== ics Icarus, isoform A, Drosophila melanogaster ==

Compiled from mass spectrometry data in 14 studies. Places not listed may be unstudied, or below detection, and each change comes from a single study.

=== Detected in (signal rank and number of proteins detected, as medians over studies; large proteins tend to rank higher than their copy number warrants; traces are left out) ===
larva; no. 1100 of 5100 (2 studies, 700 to 1400)
prepupa; no. 1400 of 6900 (1 study)
S2R+ cells; no. 1100 of 4200 (1 study)
whole body; no. 1300 of 4900 (2 studies)
midgut; no. 970 of 2400 (1 study)
S2 cells; no. 860 of 1400 (1 study)
S2 cells (Drosophila melanogaster with Cricket paralysis virus); no. 890 of 1400 (1 study)
female reproductive tract; no. 1100 of 1700 (1 study)
head; no. 2300 of 5300 (3 studies, 1500 to 2600)
testis; no. 2600 of 5700 (1 study)

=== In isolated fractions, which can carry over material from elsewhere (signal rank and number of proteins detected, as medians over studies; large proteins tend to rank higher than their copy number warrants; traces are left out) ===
L2-4 cells, soluble nuclear extract; no. 330 of 3800 (1 study)
L2-4 cells, chromatin; no. 360 of 3400 (1 study)
L2-4 cells, cytoplasm; no. 710 of 3300 (1 study)
L2-4 cells, membranes; no. 1000 of 3900 (1 study)

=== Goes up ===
P. entomophila infection (6 h) vs uninfected — dissected guts of adult male Drosophila melanogaster — 1.8x (n=5)
P. entomophila infection (16 h) vs uninfected — dissected guts of adult male Drosophila melanogaster — 1.8x (n=5)
P. entomophila infection (16 h) vs uninfected — dissected guts of adult female Drosophila melanogaster — 1.8x (n=5)
salm knockdown vs wild type — indirect flight muscles of adult Drosophila melanogaster — 2.6x (n=2)

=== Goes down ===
Fl(2)d knockdown vs lacZ control knockdown — Drosophila S2R+ cells — 1.5x (n=4)